## Protein abundance in human T47D breast cancer cells transfected with control siRNA (rows 1–281 of 2536)

T47D is a human luminal breast cancer cell line. Here the cells were transfected with a non-targeting control siRNA and left unstimulated. They serve as the baseline in a study of how the trafficking regulators TTP (SH3BP4) and RCP shape FGF10 signalling.

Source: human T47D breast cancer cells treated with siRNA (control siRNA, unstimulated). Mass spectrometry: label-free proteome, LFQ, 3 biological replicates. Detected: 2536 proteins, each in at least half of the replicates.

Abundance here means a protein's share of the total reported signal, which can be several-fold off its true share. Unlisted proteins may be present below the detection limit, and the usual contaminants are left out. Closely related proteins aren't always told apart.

- Keratin, type II cytoskeletal 8 (KRT8) [27000 ppm]
- Alpha-enolase (ENO1) [24000 ppm]
- L-lactate dehydrogenase A chain (LDHA) [15000 ppm]
- Pyruvate kinase PKM (PKM) [14000 ppm]
- Phosphoglycerate kinase 1 (PGK1) [12000 ppm]
- Keratin, type I cytoskeletal 18 (KRT18) [11000 ppm]
- Elongation factor 2 (EEF2) [10000 ppm]
- Peroxiredoxin-1 (PRDX1) [10000 ppm]
- Peptidyl-prolyl cis-trans isomerase A (PPIA) [9700 ppm]
- Heat shock cognate 71 kDa protein (HSPA8) [9300 ppm]
- 60 kDa heat shock protein, mitochondrial (HSPD1) [9300 ppm]
- Ras GTPase-activating-like protein IQGAP1 (IQGAP1) [8900 ppm]
- Filamin-A (FLNA) [8600 ppm]
- Heat shock protein HSP 90-beta (HSP90AB1) [8400 ppm]
- Fructose-bisphosphate aldolase A (ALDOA) [8100 ppm]
- ATP synthase F(1) complex subunit beta, mitochondrial (ATP5F1B) [7600 ppm]
- Transferrin receptor protein 1 (TFRC) [6900 ppm]
- Heat shock protein HSP 90-alpha (HSP90AA1) [6500 ppm]
- ATP synthase F(1) complex subunit alpha, mitochondrial (ATP5F1A) [6400 ppm]
- Vimentin (VIM) [6300 ppm]
- L-lactate dehydrogenase B chain (LDHB) [6200 ppm]
- Triosephosphate isomerase (TPI1) [6000 ppm]
- Ubiquitin-like modifier-activating enzyme 1 (UBA1) [5800 ppm]
- Clathrin heavy chain 1 (CLTC) [5800 ppm]
- Stress-70 protein, mitochondrial (HSPA9) [5700 ppm]
- 14-3-3 protein epsilon (YWHAE) [5400 ppm]
- DNA-dependent protein kinase catalytic subunit (PRKDC) [5200 ppm]
- Endoplasmin (HSP90B1) [5100 ppm]
- Neuroblast differentiation-associated protein AHNAK (AHNAK) [5000 ppm]
- Alpha-actinin-4 (ACTN4) [4800 ppm]
- Peroxiredoxin-6 (PRDX6) [4700 ppm]
- Tubulin beta chain (TUBB) [4600 ppm]
- Argininosuccinate synthase (ASS1) [4300 ppm]
- Glucose-6-phosphate isomerase (GPI) [4000 ppm]
- Endoplasmic reticulum chaperone BiP (HSPA5) [4000 ppm]
- GTP-binding nuclear protein Ran (RAN) [3900 ppm]
- Cytoplasmic dynein 1 heavy chain 1 (DYNC1H1) [3800 ppm]
- Myosin-9 (MYH9) [3600 ppm]
- Heat shock protein beta-1 (HSPB1) [3600 ppm]
- Peroxiredoxin-2 (PRDX2) [3500 ppm]
- Calreticulin (CALR) [3500 ppm]
- T-complex protein 1 subunit epsilon (CCT5) [3500 ppm]
- Malate dehydrogenase, mitochondrial (MDH2) [3500 ppm]
- Transgelin-2 (TAGLN2) [3500 ppm]
- Nucleolin (NCL) [3400 ppm]
- Transitional endoplasmic reticulum ATPase (VCP) [3300 ppm]
- Small ribosomal subunit protein uS2 (RPSA) [3300 ppm]
- T-complex protein 1 subunit theta (CCT8) [3300 ppm]
- Elongation factor 1-gamma (EEF1G) [3300 ppm]
- Thioredoxin (TXN) [3200 ppm]
- Importin subunit beta-1 (KPNB1) [3200 ppm]
- 14-3-3 protein zeta/delta (YWHAZ) [3100 ppm]
- Small ribosomal subunit protein uS3 (RPS3) [3100 ppm]
- Macrophage migration inhibitory factor (MIF) [3000 ppm]
- Large ribosomal subunit protein uL4 (RPL4) [3000 ppm]
- Heat shock 70 kDa protein 1B (HSPA1B/HSPA1A) [2900 ppm]
- Profilin-1 (PFN1) [2900 ppm]
- Creatine kinase B-type (CKB) [2900 ppm]
- Protein S100-A6 (S100A6) [2800 ppm]
- T-complex protein 1 subunit beta (CCT2) [2800 ppm]
- Small ribosomal subunit protein RACK1 (RACK1) [2800 ppm]
- Protein disulfide-isomerase (P4HB) [2800 ppm]
- Protein disulfide-isomerase A3 (PDIA3) [2800 ppm]
- Eukaryotic initiation factor 4A-I (EIF4A1) [2700 ppm]
- T-complex protein 1 subunit gamma (CCT3) [2700 ppm]
- X-ray repair cross-complementing protein 6 (XRCC6) [2600 ppm]
- Large ribosomal subunit protein eL6 (RPL6) [2600 ppm]
- Calnexin (CANX) [2600 ppm]
- 14-3-3 protein gamma (YWHAG) [2500 ppm]
- Fatty acid synthase (FASN) [2500 ppm]
- C-1-tetrahydrofolate synthase, cytoplasmic (MTHFD1) [2400 ppm]
- Non-selective voltage-gated ion channel VDAC1 (VDAC1) [2400 ppm]
- Filamin-B (FLNB) [2400 ppm]
- Neutral alpha-glucosidase AB (GANAB) [2400 ppm]
- Eukaryotic translation initiation factor 5A-1 (EIF5A/EIF5AL1) [2400 ppm]
- D-3-phosphoglycerate dehydrogenase (PHGDH) [2400 ppm]
- X-ray repair cross-complementing protein 5 (XRCC5) [2400 ppm]
- 14-3-3 protein beta/alpha (YWHAB) [2400 ppm]
- T-complex protein 1 subunit delta (CCT4) [2400 ppm]
- Cofilin-1 (CFL1) [2400 ppm]
- Small ribosomal subunit protein uS4 (RPS9) [2400 ppm]
- T-complex protein 1 subunit alpha (TCP1) [2300 ppm]
- Parkinson disease protein 7 (PARK7) [2300 ppm]
- Small ribosomal subunit protein eS4, X isoform (RPS4X/RPS4Y2) [2100 ppm]
- Isocitrate dehydrogenase [NADP] cytoplasmic (IDH1) [2100 ppm]
- Ezrin (EZR) [2100 ppm]
- Serpin H1 (SERPINH1) [2100 ppm]
- Adenosylhomocysteinase (AHCY) [2100 ppm]
- Filamin-C (FLNC) [2100 ppm]
- Calmodulin (CALM2) [2100 ppm]
- Heat shock 70 kDa protein 4 (HSPA4) [2000 ppm]
- Exportin-2 (CSE1L) [2000 ppm]
- Nucleoside diphosphate kinase B (NME2/NME2P1) [2000 ppm]
- Fascin (FSCN1) [1900 ppm]
- Proliferation-associated protein 2G4 (PA2G4) [1900 ppm]
- T-complex protein 1 subunit eta (CCT7) [1900 ppm]
- Stress-induced-phosphoprotein 1 (STIP1) [1900 ppm]
- Small ribosomal subunit protein eS1 (RPS3A) [1900 ppm]
- Heterogeneous nuclear ribonucleoproteins A2/B1 (HNRNPA2B1) [1900 ppm]
- ATP-citrate synthase (ACLY) [1900 ppm]
- 26S proteasome non-ATPase regulatory subunit 11 (PSMD11) [1900 ppm]
- Small ribosomal subunit protein uS9 (RPS16) [1800 ppm]
- Heterogeneous nuclear ribonucleoprotein U (HNRNPU) [1800 ppm]
- Polypyrimidine tract-binding protein 1 (PTBP1) [1800 ppm]
- Aspartate aminotransferase, mitochondrial (GOT2) [1800 ppm]
- Splicing factor, proline- and glutamine-rich (SFPQ) [1800 ppm]
- Small ribosomal subunit protein eS19 (RPS19) [1800 ppm]
- Phosphatidylethanolamine-binding protein 1 (PEBP1) [1800 ppm]
- Elongation factor Tu, mitochondrial (TUFM) [1700 ppm]
- Peptidyl-prolyl cis-trans isomerase B (PPIB) [1700 ppm]
- Spectrin alpha chain, non-erythrocytic 1 (SPTAN1) [1700 ppm]
- Glucose-6-phosphate 1-dehydrogenase (G6PD) [1700 ppm]
- Glyceraldehyde-3-phosphate dehydrogenase (GAPDH) [1700 ppm]
- Elongation factor 1-beta (EEF1B2) [1700 ppm]
- Large ribosomal subunit protein uL30 (RPL7) [1700 ppm]
- Phosphoglycerate mutase 1 (PGAM1) [1700 ppm]
- Threonine--tRNA ligase 1, cytoplasmic (TARS1) [1700 ppm]
- Protein disulfide-isomerase A6 (PDIA6) [1700 ppm]
- Inorganic pyrophosphatase (PPA1) [1700 ppm]
- Leucine-rich PPR motif-containing protein, mitochondrial (LRPPRC) [1600 ppm]
- Small ribosomal subunit protein eS8 (RPS8) [1600 ppm]
- Solute carrier family 25 member 3 (SLC25A3) [1600 ppm]
- Small ribosomal subunit protein eS7 (RPS7) [1600 ppm]
- Large ribosomal subunit protein uL3 (RPL3) [1600 ppm]
- Rab GDP dissociation inhibitor beta (GDI2) [1600 ppm]
- T-complex protein 1 subunit zeta (CCT6A) [1600 ppm]
- Proteasome activator complex subunit 1 (PSME1) [1600 ppm]
- Galectin-1 (LGALS1) [1500 ppm]
- Small ribosomal subunit protein uS13 (RPS18) [1500 ppm]
- Small ribosomal subunit protein uS5 (RPS2) [1500 ppm]
- UDP-glucose 6-dehydrogenase (UGDH) [1500 ppm]
- Bifunctional purine biosynthesis protein ATIC (ATIC) [1500 ppm]
- Moesin (MSN) [1500 ppm]
- Protein disulfide-isomerase A4 (PDIA4) [1500 ppm]
- Large ribosomal subunit protein eL13 (RPL13) [1500 ppm]
- Nucleophosmin (NPM1) [1500 ppm]
- Chloride intracellular channel protein 1 (CLIC1) [1400 ppm]
- Small ribosomal subunit protein uS15 (RPS13) [1400 ppm]
- Plastin-3 (PLS3) [1400 ppm]
- 14-3-3 protein theta (YWHAQ) [1400 ppm]
- Thioredoxin reductase 1, cytoplasmic (TXNRD1) [1400 ppm]
- Transketolase (TKT) [1400 ppm]
- DNA replication licensing factor MCM7 (MCM7) [1400 ppm]
- Large ribosomal subunit protein eL27 (RPL27) [1400 ppm]
- Tryptophan--tRNA ligase, cytoplasmic (WARS1) [1400 ppm]
- Adenosine 5'-monophosphoramidase HINT1 (HINT1) [1400 ppm]
- Vinculin (VCL) [1400 ppm]
- DNA replication licensing factor MCM3 (MCM3) [1400 ppm]
- Bifunctional phosphoribosylaminoimidazole carboxylase/phosphoribosylaminoimidazole succinocarboxamide synthetase (PAICS) [1400 ppm]
- Spectrin beta chain, non-erythrocytic 1 (SPTBN1) [1300 ppm]
- Annexin A2 (ANXA2/ANXA2P2) [1300 ppm]
- Peroxiredoxin-5, mitochondrial (PRDX5) [1300 ppm]
- Talin-1 (TLN1) [1300 ppm]
- Heterogeneous nuclear ribonucleoprotein A1 (HNRNPA1/HNRNPA1L2) [1300 ppm]
- Small ribosomal subunit protein uS17 (RPS11) [1300 ppm]
- Proliferating cell nuclear antigen (PCNA) [1300 ppm]
- Staphylococcal nuclease domain-containing protein 1 (SND1) [1300 ppm]
- Large ribosomal subunit protein eL8 (RPL7A) [1300 ppm]
- Poly(rC)-binding protein 1 (PCBP1) [1300 ppm]
- Peroxisomal multifunctional enzyme type 2 (HSD17B4) [1300 ppm]
- Galectin-3 (LGALS3) [1300 ppm]
- Large ribosomal subunit protein eL31 (RPL31) [1300 ppm]
- Lamin-B1 (LMNB1) [1300 ppm]
- Serine/threonine-protein phosphatase 2A 65 kDa regulatory subunit A alpha isoform (PPP2R1A) [1300 ppm]
- Superoxide dismutase [Cu-Zn] (SOD1) [1200 ppm]
- Citrate synthase, mitochondrial (CS) [1200 ppm]
- Dolichyl-diphosphooligosaccharide--protein glycosyltransferase subunit 1 (RPN1) [1200 ppm]
- Large ribosomal subunit protein uL18 (RPL5) [1200 ppm]
- Eukaryotic translation initiation factor 2 subunit 3 (EIF2S3/EIF2S3B) [1200 ppm]
- Serine hydroxymethyltransferase, mitochondrial (SHMT2) [1200 ppm]
- Importin-5 (IPO5) [1200 ppm]
- Large ribosomal subunit protein P2 (RPLP2) [1200 ppm]
- 3-hydroxyacyl-CoA dehydrogenase type-2 (HSD17B10) [1200 ppm]
- Desmoplakin (DSP) [1200 ppm]
- Myosin light polypeptide 6 (MYL6) [1200 ppm]
- Importin-7 (IPO7) [1200 ppm]
- Puromycin-sensitive aminopeptidase (NPEPPS) [1200 ppm]
- Alanine--tRNA ligase, cytoplasmic (AARS1) [1200 ppm]
- Sodium/potassium-transporting ATPase subunit alpha-1 (ATP1A1) [1200 ppm]
- Small ribosomal subunit protein eS25 (RPS25) [1200 ppm]
- ATP synthase peripheral stalk subunit OSCP, mitochondrial (ATP5PO) [1200 ppm]
- Histone H4 (H4C1) [1200 ppm]
- Non-selective voltage-gated ion channel VDAC2 (VDAC2) [1100 ppm]
- Coatomer subunit alpha (COPA) [1100 ppm]
- Pyruvate carboxylase, mitochondrial (PC) [1100 ppm]
- Bifunctional glutamate/proline--tRNA ligase (EPRS1) [1100 ppm]
- Ras GTPase-activating protein-binding protein 1 (G3BP1) [1100 ppm]
- Complement component 1 Q subcomponent-binding protein, mitochondrial (C1QBP) [1100 ppm]
- Malate dehydrogenase, cytoplasmic (MDH1) [1100 ppm]
- Very long-chain specific acyl-CoA dehydrogenase, mitochondrial (ACADVL) [1100 ppm]
- Lactoylglutathione lyase (GLO1) [1100 ppm]
- Poly [ADP-ribose] polymerase 1 (PARP1) [1100 ppm]
- Acetyl-CoA acetyltransferase, mitochondrial (ACAT1) [1100 ppm]
- Acyl-CoA-binding protein (DBI) [1100 ppm]
- Stalled ribosome sensor GCN1 (GCN1) [1100 ppm]
- Aspartate--tRNA ligase, cytoplasmic (DARS1) [1100 ppm]
- Heterogeneous nuclear ribonucleoprotein M (HNRNPM) [1100 ppm]
- WD repeat-containing protein 1 (WDR1) [1100 ppm]
- Non-POU domain-containing octamer-binding protein (NONO) [1100 ppm]
- Myoferlin (MYOF) [1100 ppm]
- Exportin-1 (XPO1) [1100 ppm]
- 26S proteasome non-ATPase regulatory subunit 2 (PSMD2) [1000 ppm]
- Carbonyl reductase [NADPH] 1 (CBR1) [1000 ppm]
- Eukaryotic translation initiation factor 3 subunit A (EIF3A) [1000 ppm]
- Phosphoglucomutase-1 (PGM1) [1000 ppm]
- Thioredoxin-dependent peroxide reductase, mitochondrial (PRDX3) [1000 ppm]
- Isoleucine--tRNA ligase, cytoplasmic (IARS1) [1000 ppm]
- Protein S100-A4 (S100A4) [1000 ppm]
- Glucosidase 2 subunit beta (PRKCSH) [1000 ppm]
- Small ribosomal subunit protein eS12 (RPS12) [1000 ppm]
- Prothymosin alpha (PTMA) [990 ppm]
- Prohibitin-2 (PHB2) [990 ppm]
- Brain acid soluble protein 1 (BASP1) [990 ppm]
- Cystathionine gamma-lyase (CTH) [980 ppm]
- Dipeptidyl peptidase 2 (DPP7) [980 ppm]
- Large ribosomal subunit protein uL1 (RPL10A) [980 ppm]
- Leucine--tRNA ligase, cytoplasmic (LARS1) [970 ppm]
- ATP-dependent RNA helicase A (DHX9) [960 ppm]
- Fumarate hydratase, mitochondrial (FH) [960 ppm]
- DNA replication licensing factor MCM4 (MCM4) [960 ppm]
- Large ribosomal subunit protein uL2 (RPL8) [950 ppm]
- RNA cytosine C(5)-methyltransferase NSUN2 (NSUN2) [940 ppm]
- Alpha-actinin-1 (ACTN1) [940 ppm]
- ADP/ATP translocase 2 (SLC25A5) [940 ppm]
- Large ribosomal subunit protein uL6 (RPL9) [940 ppm]
- Proteasome activator complex subunit 2 (PSME2) [940 ppm]
- Hsc70-interacting protein (ST13/ST13P5) [930 ppm]
- Large ribosomal subunit protein eL24 (RPL24) [930 ppm]
- Annexin A3 (ANXA3) [930 ppm]
- Kynureninase (KYNU) [920 ppm]
- Prostaglandin E synthase 3 (PTGES3) [910 ppm]
- Trifunctional purine biosynthetic protein adenosine-3 (GART) [910 ppm]
- D-dopachrome decarboxylase (DDT/DDTL) [910 ppm]
- Succinate dehydrogenase [ubiquinone] flavoprotein subunit, mitochondrial (SDHA) [910 ppm]
- Peroxiredoxin-4 (PRDX4) [910 ppm]
- Large ribosomal subunit protein uL23 (RPL23A) [910 ppm]
- ATP-dependent 6-phosphofructokinase, platelet type (PFKP) [910 ppm]
- Trifunctional enzyme subunit alpha, mitochondrial (HADHA) [900 ppm]
- DNA damage-binding protein 1 (DDB1) [900 ppm]
- Eukaryotic translation initiation factor 4 gamma 1 (EIF4G1) [900 ppm]
- Cystatin-B (CSTB) [900 ppm]
- DNA replication licensing factor MCM5 (MCM5) [890 ppm]
- Large ribosomal subunit protein eL21 (RPL21) [890 ppm]
- Proteasome subunit alpha type-7 (PSMA7) [880 ppm]
- Large ribosomal subunit protein eL22 (RPL22) [880 ppm]
- Purine nucleoside phosphorylase (PNP) [870 ppm]
- Large ribosomal subunit protein eL15 (RPL15) [870 ppm]
- Glutathione S-transferase Mu 3 (GSTM3) [870 ppm]
- Aldo-keto reductase family 1 member B1 (AKR1B1) [870 ppm]
- RNA-splicing ligase RtcB homolog (RTCB) [870 ppm]
- DNA replication licensing factor MCM2 (MCM2) [860 ppm]
- Transaldolase (TALDO1) [860 ppm]
- Cullin-associated NEDD8-dissociated protein 1 (CAND1) [850 ppm]
- Valine--tRNA ligase (VARS1) [850 ppm]
- Calcyclin-binding protein (CACYBP) [840 ppm]
- Leukotriene A-4 hydrolase (LTA4H) [840 ppm]
- Large ribosomal subunit protein eL28 (RPL28) [830 ppm]
- Cytochrome c oxidase subunit 5A, mitochondrial (COX5A) [830 ppm]
- Trifunctional enzyme subunit beta, mitochondrial (HADHB) [820 ppm]
- Large ribosomal subunit protein P1 (RPLP1) [820 ppm]
- Cytochrome b-c1 complex subunit 2, mitochondrial (UQCRC2) [820 ppm]
- Glutathione S-transferase omega-1 (GSTO1) [810 ppm]
- Inosine-5'-monophosphate dehydrogenase 2 (IMPDH2) [790 ppm]
- Probable ATP-dependent RNA helicase DDX17 (DDX17) [790 ppm]
- Vacuolar protein sorting-associated protein 35 (VPS35) [790 ppm]
- Peptidyl-prolyl cis-trans isomerase FKBP4 (FKBP4) [790 ppm]
- Small ribosomal subunit protein uS11 (RPS14) [790 ppm]
- Tyrosine--tRNA ligase, cytoplasmic (YARS1) [780 ppm]
- Hepatoma-derived growth factor (HDGF) [780 ppm]
- RuvB-like 1 (RUVBL1) [770 ppm]
- DNA replication licensing factor MCM6 (MCM6) [770 ppm]
- Enoyl-CoA hydratase, mitochondrial (ECHS1) [760 ppm]
- Large ribosomal subunit protein uL16 (RPL10) [760 ppm]
- Transcription intermediary factor 1-beta (TRIM28) [760 ppm]
- Eukaryotic translation initiation factor 2 subunit 1 (EIF2S1) [760 ppm]
- Activated RNA polymerase II transcriptional coactivator p15 (SUB1) [760 ppm]
- Multifunctional protein CAD (CAD) [750 ppm]
- S-adenosylmethionine synthase isoform type-2 (MAT2A) [750 ppm]
- Small ribosomal subunit protein eS24 (RPS24) [740 ppm]
- Small ribosomal subunit protein eS6 (RPS6) [740 ppm]
- Proteasome subunit alpha type-1 (PSMA1) [740 ppm]

Keratins 8 and 18 and glycolytic enzymes (ENO1, LDHA, PKM, PGK1) dominate the list. Large proteins such as filamin A, IQGAP1, DNA-PKcs and AHNAK rank higher here than they would on a molar scale, because these values are summed peptide intensities and not normalized to protein length.